## Protein kinase domain-containing protein (Cdk9) in Cavia porcellus

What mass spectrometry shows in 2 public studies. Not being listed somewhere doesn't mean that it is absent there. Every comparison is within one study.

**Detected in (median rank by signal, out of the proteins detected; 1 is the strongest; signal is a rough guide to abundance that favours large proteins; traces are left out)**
* retina: no. 3100 of 6600 (1 study)
* choroid: no. 4300 of 6700 (1 study)

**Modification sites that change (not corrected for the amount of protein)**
* S464 phosphorylation (XP_003470801.2): aortic constriction plus isoproterenol heart failure vs sham control — left ventricle free wall of guinea pig hearts — 1.4x higher (n=4)